== Cell surface glycoproteins of DMSO-treated human AMO1 myeloma cells [1-250 of 3260] ==

AMO1 myeloma cells were exposed to the DMSO vehicle for 48 hours as controls for small-molecule treatments. Surface glycoproteins were then oxidised with periodate, tagged with biotin hydrazide and pulled down on neutravidin beads for mass spectrometry.

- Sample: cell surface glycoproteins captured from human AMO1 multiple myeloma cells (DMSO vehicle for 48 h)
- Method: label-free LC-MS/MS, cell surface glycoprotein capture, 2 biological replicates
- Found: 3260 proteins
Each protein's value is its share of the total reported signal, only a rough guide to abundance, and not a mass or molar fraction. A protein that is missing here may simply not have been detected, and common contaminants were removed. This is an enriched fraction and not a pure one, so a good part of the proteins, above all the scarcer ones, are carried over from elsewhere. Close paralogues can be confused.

SLC3A2 (Amino acid transporter heavy chain SLC3A2) [P08195]: 7.1%; HLA-A (HLA class I histocompatibility antigen, A alpha chain) [P04439]: 1.9%; GAPDH (Glyceraldehyde-3-phosphate dehydrogenase) [P04406]: 1.7%; ATP5F1A (ATP synthase F(1) complex subunit alpha, mitochondrial) [P25705]: 1.7%; TUBB4B (Tubulin beta-4B chain) [P68371]: 1.6%; EEF1A1/EEF1A1P5 (Elongation factor 1-alpha 1) [P68104]: 1.6%; TUBA1B (Tubulin alpha-1B chain) [P68363]: 1.5%; ACTB (Actin, cytoplasmic 1) [P60709]: 1.5%; SDC1 (Syndecan-1) [P18827]: 1.2%; SLC25A6 (ADP/ATP translocase 3) [P12236]: 1.1%; HSP90B1 (Endoplasmin) [P14625]: 1.1%; HSP90AB1 (Heat shock protein HSP 90-beta) [P08238]: 0.98%; CD48 (CD48 antigen) [P09326]: 0.93%; SLC1A5 (Neutral amino acid transporter B(0)) [Q15758]: 0.84%; B2M (Beta-2-microglobulin) [P61769]: 0.84%; VIM (Vimentin) [P08670]: 0.81%; ICAM1 (Intercellular adhesion molecule 1) [P05362]: 0.75%; ITGA4 (Integrin alpha-4) [P13612]: 0.74%; HLA-B (HLA class I histocompatibility antigen, B alpha chain) [P01889]: 0.73%; SLC7A5 (Large neutral amino acids transporter small subunit 1) [Q01650]: 0.73%; BSG (Basigin) [P35613]: 0.72%; RPS3 (Small ribosomal subunit protein uS3) [P23396]: 0.72%; PRKDC (DNA-dependent protein kinase catalytic subunit) [P78527]: 0.66%; ATP5F1B (ATP synthase F(1) complex subunit beta, mitochondrial) [P06576]: 0.65%; ATP1B3 (Sodium/potassium-transporting ATPase subunit beta-3) [P54709]: 0.62%; ATP1A1 (Sodium/potassium-transporting ATPase subunit alpha-1) [P05023]: 0.59%; LDHA (L-lactate dehydrogenase A chain) [P00338]: 0.58%; H4C1 (Histone H4) [P62805]: 0.58%.
HSPD1 (60 kDa heat shock protein, mitochondrial) [P10809]: 0.55%; HLA-DRB1 (HLA class II histocompatibility antigen, DRB1 beta chain) [P01911]: 0.53%; LDHB (L-lactate dehydrogenase B chain) [P07195]: 0.53%; RPS3A (Small ribosomal subunit protein eS1) [P61247]: 0.52%; ITGB1 (Integrin beta-1) [P05556]: 0.52%; IGSF8 (Immunoglobulin superfamily member 8) [Q969P0]: 0.52%; RPS9 (Small ribosomal subunit protein uS4) [P46781]: 0.51%; SLC25A5 (ADP/ATP translocase 2) [P05141]: 0.5%; RPS2 (Small ribosomal subunit protein uS5) [P15880]: 0.5%; RPN1 (Dolichyl-diphosphooligosaccharide--protein glycosyltransferase subunit 1) [P04843]: 0.49%; RPL4 (Large ribosomal subunit protein uL4) [P36578]: 0.48%; PHB1 (Prohibitin 1) [P35232]: 0.47%; RPL28 (Large ribosomal subunit protein eL28) [P46779]: 0.44%; HSPA5 (Endoplasmic reticulum chaperone BiP) [P11021]: 0.43%; HYOU1 (Hypoxia up-regulated protein 1) [Q9Y4L1]: 0.42%; TUBB (Tubulin beta chain) [P07437]: 0.41%; SPN (Leukosialin) [P16150]: 0.41%; HLA-DRA (HLA class II histocompatibility antigen, DR alpha chain) [P01903]: 0.4%; RPS16 (Small ribosomal subunit protein uS9) [P62249]: 0.39%; CANX (Calnexin) [P27824]: 0.39%; PHB2 (Prohibitin-2) [Q99623]: 0.38%; RPL13 (Large ribosomal subunit protein eL13) [P26373]: 0.38%; TUFM (Elongation factor Tu, mitochondrial) [P49411]: 0.38%; TFRC (Transferrin receptor protein 1) [P02786]: 0.37%; RPL7 (Large ribosomal subunit protein uL30) [P18124]: 0.37%; RPS11 (Small ribosomal subunit protein uS17) [P62280]: 0.37%; CD38 (ADP-ribosyl cyclase/cyclic ADP-ribose hydrolase 1) [P28907]: 0.36%; HSPA8 (Heat shock cognate 71 kDa protein) [P11142]: 0.36%.
GGT1 (Glutathione hydrolase 1 proenzyme) [P19440]: 0.35%; CD70 (CD70 antigen) [P32970]: 0.33%; PTPRC (Receptor-type tyrosine-protein phosphatase C) [P08575]: 0.33%; CD44 (CD44 antigen) [P16070]: 0.32%; H3C15 (Histone H3.2) [Q71DI3]: 0.3%; IMMT (MICOS complex subunit MIC60) [Q16891]: 0.3%; SLC29A1 (Equilibrative nucleoside transporter 1) [Q99808]: 0.3%; MCCC2 (Methylcrotonoyl-CoA carboxylase beta chain, mitochondrial) [Q9HCC0]: 0.29%; RPL7A (Large ribosomal subunit protein eL8) [P62424]: 0.29%; HSPA9 (Stress-70 protein, mitochondrial) [P38646]: 0.28%; RAN (GTP-binding nuclear protein Ran) [P62826]: 0.28%; SLC38A5 (Sodium-coupled neutral amino acid transporter 5) [Q8WUX1]: 0.28%; HNRNPU (Heterogeneous nuclear ribonucleoprotein U) [Q00839]: 0.27%; CAND1 (Cullin-associated NEDD8-dissociated protein 1) [Q86VP6]: 0.27%; RPL18 (Large ribosomal subunit protein eL18) [Q07020]: 0.27%; BST2 (Bone marrow stromal antigen 2) [Q10589]: 0.27%; SELPLG (P-selectin glycoprotein ligand 1) [Q14242]: 0.26%; RPL11 (Large ribosomal subunit protein uL5) [P62913]: 0.26%; HSPB1 (Heat shock protein beta-1) [P04792]: 0.25%; ENO1 (Alpha-enolase) [P06733]: 0.24%; LRPPRC (Leucine-rich PPR motif-containing protein, mitochondrial) [P42704]: 0.24%; RPS18 (Small ribosomal subunit protein uS13) [P62269]: 0.24%; NOP56 (Nucleolar protein 56) [O00567]: 0.24%; ABCC1 (Multidrug resistance-associated protein 1) [P33527]: 0.23%; H2BC17 (Histone H2B type 1-O) [P23527]: 0.23%; RPS14 (Small ribosomal subunit protein uS11) [P62263]: 0.22%; MCCC1 (Methylcrotonoyl-CoA carboxylase subunit alpha, mitochondrial) [Q96RQ3]: 0.22%; FLNA (Filamin-A) [P21333]: 0.22%.
DYNC1H1 (Cytoplasmic dynein 1 heavy chain 1) [Q14204]: 0.22%; RPL26 (Large ribosomal subunit protein uL24) [P61254]: 0.21%; NECTIN1 (Nectin-1) [Q15223]: 0.21%; DLAT (Dihydrolipoyllysine-residue acetyltransferase component of pyruvate dehydrogenase complex, mitochondrial) [P10515]: 0.21%; SLC25A3 (Solute carrier family 25 member 3) [Q00325]: 0.2%; RPS4X (Small ribosomal subunit protein eS4, X isoform) [P62701]: 0.2%; RPL21 (Large ribosomal subunit protein eL21) [P46778]: 0.2%; FBL (rRNA 2'-O-methyltransferase fibrillarin) [P22087]: 0.2%; ATP5F1C (ATP synthase F(1) complex subunit gamma, mitochondrial) [P36542]: 0.2%; RPS15A (Small ribosomal subunit protein uS8) [P62244]: 0.19%; STT3A (Dolichyl-diphosphooligosaccharide--protein glycosyltransferase subunit STT3A) [P46977]: 0.19%; SF3B1 (Splicing factor 3B subunit 1) [O75533]: 0.19%; RACK1 (Small ribosomal subunit protein RACK1) [P63244]: 0.19%; PKM (Pyruvate kinase PKM) [P14618]: 0.18%; ABCC4 (ATP-binding cassette sub-family C member 4) [O15439]: 0.18%; RPS20 (Small ribosomal subunit protein uS10) [P60866]: 0.18%; SFXN1 (Sideroflexin-1) [Q9H9B4]: 0.18%; CD47 (Leukocyte surface antigen CD47) [Q08722]: 0.18%; NOP58 (Nucleolar protein 58) [Q9Y2X3]: 0.17%; NPM1 (Nucleophosmin) [P06748]: 0.17%; PCMT1 (Protein-L-isoaspartate(D-aspartate) O-methyltransferase) [P22061]: 0.17%; CLTC (Clathrin heavy chain 1) [Q00610]: 0.17%; HLA-C (HLA class I histocompatibility antigen, C alpha chain) [P10321]: 0.17%; NCAM1 (Neural cell adhesion molecule 1) [P13591]: 0.17%; RPN2 (Dolichyl-diphosphooligosaccharide--protein glycosyltransferase subunit 2) [P04844]: 0.17%; RPL17 (Large ribosomal subunit protein uL22) [P18621]: 0.17%; EPRS1 (Bifunctional glutamate/proline--tRNA ligase) [P07814]: 0.17%; RPL15 (Large ribosomal subunit protein eL15) [P61313]: 0.16%.
PDIA3 (Protein disulfide-isomerase A3) [P30101]: 0.16%; EEF1G (Elongation factor 1-gamma) [P26641]: 0.16%; RPL10 (Large ribosomal subunit protein uL16) [P27635]: 0.16%; GCN1 (Stalled ribosome sensor GCN1) [Q92616]: 0.16%; MCM7 (DNA replication licensing factor MCM7) [P33993]: 0.16%; RPL19 (Large ribosomal subunit protein eL19) [P84098]: 0.16%; SHMT2 (Serine hydroxymethyltransferase, mitochondrial) [P34897]: 0.16%; SEMA4A (Semaphorin-4A) [Q9H3S1]: 0.16%; RPL3 (Large ribosomal subunit protein uL3) [P39023]: 0.16%; YWHAQ (14-3-3 protein theta) [P27348]: 0.15%; RPL23 (Large ribosomal subunit protein uL14) [P62829]: 0.15%; CALR (Calreticulin) [P27797]: 0.15%; ADAR (Double-stranded RNA-specific adenosine deaminase) [P55265]: 0.14%; RPL13A (Large ribosomal subunit protein uL13) [P40429]: 0.14%; TCP1 (T-complex protein 1 subunit alpha) [P17987]: 0.14%; HNRNPH1 (Heterogeneous nuclear ribonucleoprotein H) [P31943]: 0.14%; MATR3 (Matrin-3) [P43243]: 0.14%; CCT3 (T-complex protein 1 subunit gamma) [P49368]: 0.14%; PLXNB2 (Plexin-B2) [O15031]: 0.14%; RPS27 (Small ribosomal subunit protein eS27) [P42677]: 0.13%; RPL10A (Large ribosomal subunit protein uL1) [P62906]: 0.13%; CCT4 (T-complex protein 1 subunit delta) [P50991]: 0.13%; ARHGEF2 (Rho guanine nucleotide exchange factor 2) [Q92974]: 0.13%; MYH9 (Myosin-9) [P35579]: 0.13%; COPA (Coatomer subunit alpha) [P53621]: 0.13%; TMEM30A (Cell cycle control protein 50A) [Q9NV96]: 0.13%; TXNDC5 (Thioredoxin domain-containing protein 5) [Q8NBS9]: 0.13%; UQCRC2 (Cytochrome b-c1 complex subunit 2, mitochondrial) [P22695]: 0.13%.
HNRNPM (Heterogeneous nuclear ribonucleoprotein M) [P52272]: 0.12%; SLC1A4 (Neutral amino acid transporter A) [P43007]: 0.12%; ATP5MG (ATP synthase F(0) complex subunit g, mitochondrial) [O75964]: 0.12%; HSP90AA1 (Heat shock protein HSP 90-alpha) [P07900]: 0.12%; H2AC20/H2AC18 (Histone H2A type 2-C) [Q16777]: 0.12%; SLC4A7 (Sodium bicarbonate cotransporter 3) [Q9Y6M7]: 0.12%; EHMT1 (Histone-lysine N-methyltransferase EHMT1) [Q9H9B1]: 0.12%; MYBBP1A (Myb-binding protein 1A) [Q9BQG0]: 0.12%; SRCAP (Helicase SRCAP) [Q6ZRS2]: 0.12%; IARS1 (Isoleucine--tRNA ligase, cytoplasmic) [P41252]: 0.12%; TRPV2 (Transient receptor potential cation channel subfamily V member 2) [Q9Y5S1]: 0.12%; RPL35A (Large ribosomal subunit protein eL33) [P18077]: 0.11%; DDX39A (ATP-dependent RNA helicase DDX39A) [O00148]: 0.11%; RPS6 (Small ribosomal subunit protein eS6) [P62753]: 0.11%; ATP5PB (ATP synthase peripheral stalk subunit b, mitochondrial) [P24539]: 0.11%; PSMD3 (26S proteasome non-ATPase regulatory subunit 3) [O43242]: 0.11%; EEF2 (Elongation factor 2) [P13639]: 0.11%; RPLP0/RPLP0P6 (Large ribosomal subunit protein uL10) [P05388]: 0.11%; FLNB (Filamin-B) [O75369]: 0.11%; CSE1L (Exportin-2) [P55060]: 0.11%; GFPT1 (Glutamine--fructose-6-phosphate aminotransferase [isomerizing] 1) [Q06210]: 0.11%; RPL38 (Large ribosomal subunit protein eL38) [P63173]: 0.11%; LMAN1 (Protein ERGIC-53) [P49257]: 0.11%; RPS7 (Small ribosomal subunit protein eS7) [P62081]: 0.11%; INSR (Insulin receptor) [P06213]: 0.1%; FARSA (Phenylalanine--tRNA ligase alpha subunit) [Q9Y285]: 0.1%; RPL5 (Large ribosomal subunit protein uL18) [P46777]: 0.1%; RPS13 (Small ribosomal subunit protein uS15) [P62277]: 0.1%.
P4HB (Protein disulfide-isomerase) [P07237]: 0.1%; FASN (Fatty acid synthase) [P49327]: 0.1%; AHNAK (Neuroblast differentiation-associated protein AHNAK) [Q09666]: 0.1%; NNT (NAD(P) transhydrogenase, mitochondrial) [Q13423]: 0.1%; ACLY (ATP-citrate synthase) [P53396]: 0.1%; RPL18A (Large ribosomal subunit protein eL20) [Q02543]: 0.1%; ATP2A2 (Sarcoplasmic/endoplasmic reticulum calcium ATPase 2) [P16615]: 0.1%; PFKM (ATP-dependent 6-phosphofructokinase, muscle type) [P08237]: 0.1%; DARS1 (Aspartate--tRNA ligase, cytoplasmic) [P14868]: 0.1%; GANAB (Neutral alpha-glucosidase AB) [Q14697]: 0.1%; MCM6 (DNA replication licensing factor MCM6) [Q14566]: 0.099%; MCM4 (DNA replication licensing factor MCM4) [P33991]: 0.099%; SMARCA5 (SWI/SNF-related matrix-associated actin-dependent regulator of chromatin subfamily A member 5) [O60264]: 0.098%; RPS23 (Small ribosomal subunit protein uS12) [P62266]: 0.098%; ELAVL1 (ELAV-like protein 1) [Q15717]: 0.097%; PFKP (ATP-dependent 6-phosphofructokinase, platelet type) [Q01813]: 0.097%; KPNB1 (Importin subunit beta-1) [Q14974]: 0.097%; F11R (Junctional adhesion molecule A) [Q9Y624]: 0.097%; COPB1 (Coatomer subunit beta) [P53618]: 0.097%; CALU (Calumenin) [O43852]: 0.096%; SLC7A1 (High affinity cationic amino acid transporter 1) [P30825]: 0.096%; RPLP2 (Large ribosomal subunit protein P2) [P05387]: 0.096%; ATAD3A (ATPase family AAA domain-containing protein 3A) [Q9NVI7]: 0.095%; XPO1 (Exportin-1) [O14980]: 0.094%; COPG1 (Coatomer subunit gamma-1) [Q9Y678]: 0.093%; CD28 (T-cell-specific surface glycoprotein CD28) [P10747]: 0.092%; SCAMP3 (Secretory carrier-associated membrane protein 3) [O14828]: 0.092%; FAS (Tumor necrosis factor receptor superfamily member 6) [P25445]: 0.092%.
RPL24 (Large ribosomal subunit protein eL24) [P83731]: 0.091%; CERS2 (Ceramide synthase 2) [Q96G23]: 0.091%; SNRNP200 (U5 small nuclear ribonucleoprotein 200 kDa helicase) [O75643]: 0.091%; DDX5 (Probable ATP-dependent RNA helicase DDX5) [P17844]: 0.09%; GLUD1/GLUD2 (Glutamate dehydrogenase 1, mitochondrial) [P00367]: 0.089%; EIF3A (Eukaryotic translation initiation factor 3 subunit A) [Q14152]: 0.089%; YARS1 (Tyrosine--tRNA ligase, cytoplasmic) [P54577]: 0.088%; ACAT1 (Acetyl-CoA acetyltransferase, mitochondrial) [P24752]: 0.088%; SEC61A1 (Protein transport protein Sec61 subunit alpha isoform 1) [P61619]: 0.087%; LGALS1 (Galectin-1) [P09382]: 0.087%; CCT2 (T-complex protein 1 subunit beta) [P78371]: 0.087%; SMC1A (Structural maintenance of chromosomes protein 1A) [Q14683]: 0.086%; RPL34 (Large ribosomal subunit protein eL34) [P49207]: 0.084%; ADGRE5 (Adhesion G protein-coupled receptor E5) [P48960]: 0.084%; RPL6 (Large ribosomal subunit protein eL6) [Q02878]: 0.083%; SSR4 (Translocon-associated protein subunit delta) [P51571]: 0.083%; ATP11C (Phospholipid-transporting ATPase IG) [Q8NB49]: 0.082%; TPST2 (Protein-tyrosine sulfotransferase 2) [O60704]: 0.082%; PLXNA1 (Plexin-A1) [Q9UIW2]: 0.082%; SMC3 (Structural maintenance of chromosomes protein 3) [Q9UQE7]: 0.082%; NCLN (BOS complex subunit NCLN) [Q969V3]: 0.081%; MT-CO2 (Cytochrome c oxidase subunit 2) [P00403]: 0.081%; GLS (Glutaminase kidney isoform, mitochondrial) [O94925]: 0.081%; RPL32 (Large ribosomal subunit protein eL32) [P62910]: 0.08%; MARS1 (Methionine--tRNA ligase, cytoplasmic) [P56192]: 0.08%; TRAP1 (Heat shock protein 75 kDa, mitochondrial) [Q12931]: 0.079%; RPL9 (Large ribosomal subunit protein uL6) [P32969]: 0.079%; RPS12 (Small ribosomal subunit protein eS12) [P25398]: 0.078%.
PRPF8 (Pre-mRNA-processing-splicing factor 8) [Q6P2Q9]: 0.076%; HADHB (Trifunctional enzyme subunit beta, mitochondrial) [P55084]: 0.075%; SLC12A2 (Solute carrier family 12 member 2) [P55011]: 0.075%; DDOST (Dolichyl-diphosphooligosaccharide--protein glycosyltransferase 48 kDa subunit) [P39656]: 0.075%; MFGE8 (Lactadherin) [Q08431]: 0.074%; PCBP1 (Poly(rC)-binding protein 1) [Q15365]: 0.074%; CAD (Multifunctional protein CAD) [P27708]: 0.073%; LBR (Delta(14)-sterol reductase LBR) [Q14739]: 0.073%; RPS8 (Small ribosomal subunit protein eS8) [P62241]: 0.072%; VDAC2 (Non-selective voltage-gated ion channel VDAC2) [P45880]: 0.072%; TOP2B (DNA topoisomerase 2-beta) [Q02880]: 0.072%; CCT7 (T-complex protein 1 subunit eta) [Q99832]: 0.072%; RPL8 (Large ribosomal subunit protein uL2) [P62917]: 0.071%; PARP1 (Poly [ADP-ribose] polymerase 1) [P09874]: 0.07%; SLC4A2 (Anion exchange protein 2) [P04920]: 0.069%; FDPS (Farnesyl pyrophosphate synthase) [P14324]: 0.069%; SLAMF7 (SLAM family member 7) [Q9NQ25]: 0.069%; GARS1 (Glycine--tRNA ligase) [P41250]: 0.068%; RPS26/RPS26P11 (Small ribosomal subunit protein eS26) [P62854]: 0.068%; NUP210 (Nuclear pore membrane glycoprotein 210) [Q8TEM1]: 0.068%; RPL27A (Large ribosomal subunit protein uL15) [P46776]: 0.068%; FARSB (Phenylalanine--tRNA ligase beta subunit) [Q9NSD9]: 0.068%; SLC5A6 (Sodium-dependent multivitamin transporter) [Q9Y289]: 0.067%; ECH1 (Delta(3,5)-Delta(2,4)-dienoyl-CoA isomerase, mitochondrial) [Q13011]: 0.067%; CCT6A (T-complex protein 1 subunit zeta) [P40227]: 0.067%; COX4I1 (Cytochrome c oxidase subunit 4 isoform 1, mitochondrial) [P13073]: 0.066%.

Syndecan-1 (CD138), CD48, ICAM1, integrin alpha-4 and HLA class I are among the leading surface proteins, as expected for plasma cells. The abundant cytoskeletal, ribosomal and mitochondrial proteins are intracellular carry-over common to glycoprotein capture.